Title: Exocyst complex component sec6 (sec6) in Schizosaccharomyces pombe [O74846]

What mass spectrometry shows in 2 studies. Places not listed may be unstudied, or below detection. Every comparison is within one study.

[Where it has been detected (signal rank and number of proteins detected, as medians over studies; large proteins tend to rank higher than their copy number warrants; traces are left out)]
  cultured cells; no. 650 of 3600 (1 study)

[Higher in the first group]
  phosphate-free medium for 8 h vs before starvation [Schizosaccharomyces pombe whole-cell lysates]: 1.4-fold
  phosphate-free medium for 12 h vs before starvation [Schizosaccharomyces pombe whole-cell lysates]: 1.4-fold
  phosphate-free medium for 24 h vs before starvation [Schizosaccharomyces pombe whole-cell lysates]: 1.4-fold